Title: Acinetobacter baumannii outer membrane vesicles versus PBS in human A549 lung epithelial cells [1-138 of 276]

Gram-negative bacteria such as the hospital pathogen Acinetobacter baumannii shed outer membrane vesicles (OMVs) that carry lipopolysaccharide and other bacterial components into host cells. Here A549 lung epithelial cells were exposed to 100 μg/ml purified A. baumannii OMVs or to PBS for 3 h, and whole-cell proteomes were compared by TMT labelling. The study proposes that OMVs raise kynurenine production via the host enzyme TDO, activating the aryl hydrocarbon receptor, which in turn switches on the transcription factor FOS.

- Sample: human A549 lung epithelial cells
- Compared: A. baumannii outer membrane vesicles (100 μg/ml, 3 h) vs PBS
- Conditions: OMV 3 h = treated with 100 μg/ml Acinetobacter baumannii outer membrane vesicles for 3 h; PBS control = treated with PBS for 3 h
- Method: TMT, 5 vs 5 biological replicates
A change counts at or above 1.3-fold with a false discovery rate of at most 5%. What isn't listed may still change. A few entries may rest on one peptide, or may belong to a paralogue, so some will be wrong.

Of 7982 proteins tested, 10 were higher and 266 lower in “OMV 3 h” than in “PBS control”.

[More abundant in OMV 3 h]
- DUSP1 Dual specificity protein phosphatase 1  4.8x
- PPP1R15A Protein phosphatase 1 regulatory subunit 15A  4.6x
- ATF3 Cyclic AMP-dependent transcription factor ATF-3  3.7x
- FOS Protein c-Fos  3.2x
- BARD1 BRCA1-associated RING domain protein 1  1.9x
- HES1 Transcription factor HES-1  1.7x
- PCIF1 mRNA (2'-O-methyladenosine-N(6)-)-methyltransferase  1.6x
- TBC1D20 TBC1 domain family member 20  1.5x
- COA1 Cytochrome c oxidase assembly factor 1 homolog  1.4x
- ALG2 Alpha-1,3/1,6-mannosyltransferase ALG2  1.4x

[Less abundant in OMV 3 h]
- CST3 Cystatin-C  11x
- CDCA4 Cell division cycle-associated protein 4  9.3x
- CX3CL1 Fractalkine  8.7x
- SDC4 Syndecan-4  8.2x
- PRELID3B PRELI domain containing protein 3B  7.9x
- MMADHC Cobalamin trafficking protein CblD  7.6x
- RGS2 Regulator of G-protein signaling 2  7.3x
- EREG Proepiregulin  7.2x
- AKIRIN2 Akirin-2  7x
- SRGN Serglycin  7x
- DKK2 Dickkopf-related protein 2  7x
- SCAND1 SCAN domain-containing protein 1  6.9x
- SPP1 Osteopontin  6.8x
- PRELID1 PRELI domain-containing protein 1, mitochondrial  6.1x
- APP Amyloid-beta precursor protein  5.9x
- TIMP1 Metalloproteinase inhibitor 1  5.9x
- CRIM1 Cysteine-rich motor neuron 1 protein  5.7x
- KLF5 Krueppel-like factor 5  5.7x
- OSGIN1 Oxidative stress-induced growth inhibitor 1  5.4x
- CDCA7 Cell division cycle-associated protein 7  5x
- IGFBP6 Insulin-like growth factor-binding protein 6  5x
- MRFAP1 MORF4 family-associated protein 1  4.8x
- NCOA4 Nuclear receptor coactivator 4  4.6x
- APLP2 Amyloid beta precursor like protein 2  4.5x
- VASN Vasorin  4.5x
- TFPI2 Tissue factor pathway inhibitor 2  4.4x
- IL6ST Interleukin-6 receptor subunit beta  4.3x
- ZFAND5 AN1-type zinc finger protein 5  4.2x
- CDC25B M-phase inducer phosphatase 2  3.8x
- IGFBP3 Insulin-like growth factor-binding protein 3  3.7x
- RBIS Ribosomal biogenesis factor  3.6x
- COL3A1 Collagen alpha-1(III) chain  3.5x
- CLU Clusterin  3.5x
- CDC6 Cell division control protein 6 homolog  3.4x
- QPCT Glutaminyl-peptide cyclotransferase  3.4x
- CDT1 DNA replication factor Cdt1  3.3x
- SIVA1 Apoptosis regulatory protein Siva  3.3x
- AMD1 S-adenosylmethionine decarboxylase proenzyme  3.2x
- SDC1 Syndecan-1  3.1x
- PJA2 E3 ubiquitin-protein ligase Praja-2  3.1x
- ID3 DNA-binding protein inhibitor ID-3  3.1x
- VGF Neurosecretory protein VGF  3x
- PTTG1 Securin  3x
- TNFRSF1A Tumor necrosis factor receptor superfamily member 1A  2.9x
- IGFBP4 Insulin-like growth factor-binding protein 4  2.9x
- COL4A2 Collagen alpha-2(IV) chain  2.9x
- C14orf119 Uncharacterized protein C14orf119  2.9x
- MCL1 Induced myeloid leukemia cell differentiation protein Mcl-1  2.9x
- AKIRIN1 Akirin-1  2.9x
- RBM23 Probable RNA-binding protein 23  2.9x
- GRN Progranulin  2.8x
- TNFRSF12A Tumor necrosis factor receptor superfamily member 12A  2.8x
- CHCHD2 Coiled-coil-helix-coiled-coil-helix domain-containing protein 2  2.8x
- SPA17 Sperm surface protein Sp17  2.8x
- GPBP1 Vasculin  2.7x
- CCND1 G1/S-specific cyclin-D1  2.7x
- TNFRSF10D Tumor necrosis factor receptor superfamily member 10D  2.7x
- PCLAF PCNA-associated factor  2.6x
- PCDH9 Protocadherin-9  2.6x
- SPINT2 Kunitz-type protease inhibitor 2  2.5x
- CUEDC2 CUE domain-containing protein 2  2.5x
- ASF1B Histone chaperone ASF1B  2.5x
- HYLS1 Centriolar and ciliogenesis-associated protein HYLS1  2.5x
- JAG1 Protein jagged-1  2.4x
- ATF7 Cyclic AMP-dependent transcription factor ATF-7  2.4x
- MAGED1 Melanoma-associated antigen D1  2.4x
- MID1IP1 Mid1-interacting protein 1  2.4x
- TGIF1 Homeobox protein TGIF1  2.4x
- AMOTL2 Angiomotin-like protein 2  2.4x
- SERF2 Small EDRK-rich factor 2  2.4x
- SAPCD2 Suppressor APC domain-containing protein 2  2.3x
- KLHL21 Kelch-like protein 21  2.3x
- STARD4 StAR-related lipid transfer protein 4  2.3x
- TRAIP E3 ubiquitin-protein ligase TRAIP  2.3x
- PDK4 [Pyruvate dehydrogenase (acetyl-transferring)] kinase isozyme 4, mitochondrial  2.2x
- MYC Myc proto-oncogene protein  2.2x
- POMP Proteasome maturation protein  2.2x
- KCT2 Keratinocyte-associated transmembrane protein 2  2.2x
- DACT2 Dapper homolog 2  2.2x
- ZWINT Outer kinetochore KNL1 complex subunit ZWINT  2.2x
- NBR1 Next to BRCA1 gene 1 protein  2.2x
- HHEX Hematopoietically-expressed homeobox protein HHEX  2.2x
- ZNF706 Zinc finger protein 706  2.2x
- RLIM E3 ubiquitin-protein ligase RLIM  2.1x
- ZFAND6 AN1-type zinc finger protein 6  2.1x
- EXO1 Exonuclease 1  2.1x
- ZFP36L2 mRNA decay activator protein ZFP36L2  2.1x
- TRIM44 Tripartite motif-containing protein 44  2.1x
- HSBP1 Heat shock factor-binding protein 1  2.1x
- HPGD 15-hydroxyprostaglandin dehydrogenase [NAD(+)]  2.1x
- CXXC5 CXXC-type zinc finger protein 5  2x
- GABARAPL2 Gamma-aminobutyric acid receptor-associated protein-like 2  2x
- CEP57 Centrosomal protein of 57 kDa  2x
- SH3BP5 SH3 domain-binding protein 5  2x
- TP53 Cellular tumor antigen p53  2x
- ZNF503 Zinc finger protein 503  2x
- ZNF274 Neurotrophin receptor-interacting factor homolog  2x
- CKS2 Cyclin-dependent kinases regulatory subunit 2  2x
- RBM18 Probable RNA-binding protein 18  1.9x
- UBE2C Ubiquitin-conjugating enzyme E2 C  1.9x
- RFWD3 E3 ubiquitin-protein ligase RFWD3  1.9x
- ODF2 Outer dense fiber protein 2  1.9x
- CDKN1B Cyclin-dependent kinase inhibitor 1B  1.9x
- ULBP2 UL16-binding protein 2  1.9x
- HOXA3 Homeobox protein Hox-A3  1.9x
- COA4 Cytochrome c oxidase assembly factor 4 homolog, mitochondrial  1.9x
- TAF7 Transcription initiation factor TFIID subunit 7  1.9x
- HAPSTR1 HUWE1-associated protein modifying stress responses 1  1.9x
- B2M Beta-2-microglobulin  1.9x
- TCHP Trichoplein keratin filament-binding protein  1.9x
- DAZAP2 DAZ-associated protein 2  1.9x
- VGLL4 Transcription cofactor vestigial-like protein 4  1.9x
- ZFAND3 AN1-type zinc finger protein 3  1.9x
- AEN Apoptosis-enhancing nuclease  1.9x
- SREBF1 Sterol regulatory element-binding protein 1  1.9x
- MIPOL1 Mirror-image polydactyly gene 1 protein  1.9x
- IFNGR1 Interferon gamma receptor 1  1.9x
- MLPH Melanophilin  1.9x
- BHLHE40 Class E basic helix-loop-helix protein 40  1.8x
- PTPRF Receptor-type tyrosine-protein phosphatase F  1.8x
- MORC4 MORC family CW-type zinc finger protein 4  1.8x
- TFAP4 Transcription factor AP-4  1.8x
- MYRF Myelin regulatory factor  1.8x
- SVBP Small vasohibin-binding protein  1.8x
- SOX9 Transcription factor SOX-9  1.8x
- CD320 CD320 antigen  1.8x
- CCPG1 Cell cycle progression protein 1  1.8x
- CDK4 Cyclin-dependent kinase 4  1.8x

The few increased proteins are mostly immediate-early and stress-response factors: DUSP1, PPP1R15A (GADD34), ATF3, FOS and HES1. Many of the decreased proteins are secreted or shed (cystatin C, TIMP1, osteopontin, IGFBP6, TFPI2, epiregulin, fractalkine, syndecan-4) or short-lived regulators and cell-cycle proteins (RGS2, KLF5, CDC25B, CDCA4, CDCA7, PCLAF). A rapid fall in new protein synthesis would fit this pattern within 3 h, but that was not tested directly.